## Rattus norvegicus Syt3 (Synaptotagmin-3)

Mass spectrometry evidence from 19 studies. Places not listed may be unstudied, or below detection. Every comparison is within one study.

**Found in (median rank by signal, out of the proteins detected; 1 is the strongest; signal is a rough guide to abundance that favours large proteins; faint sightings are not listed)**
* frontal cortex [rank 1100 of 5800 (2 studies, 650 to 1600)]
* lateral septum [rank 1400 of 3800 (1 study)]
* hippocampus [rank 1900 of 5200 (6 studies, 1100 to 2600)]
* spinal cord [rank 2200 of 6200 (3 studies, 860 to 2200)]
* brain [rank 1800 of 3600 (4 studies, 450 to 3100)]
* cerebellum molecular layer [rank 2300 of 5100 (1 study)]
* neocortex [rank 2200 of 3300 (1 study)]
* medial amygdala [rank 2700 of 4500 (1 study)]
* cerebellar white matter [rank 3000 of 4900 (1 study)]
* medial prefrontal cortex [rank 3000 of 4500 (1 study)]

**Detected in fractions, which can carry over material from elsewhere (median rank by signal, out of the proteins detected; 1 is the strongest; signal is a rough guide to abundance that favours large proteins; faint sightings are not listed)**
* frontal cortex, synaptosomes [rank 1200 of 6700 (1 study)]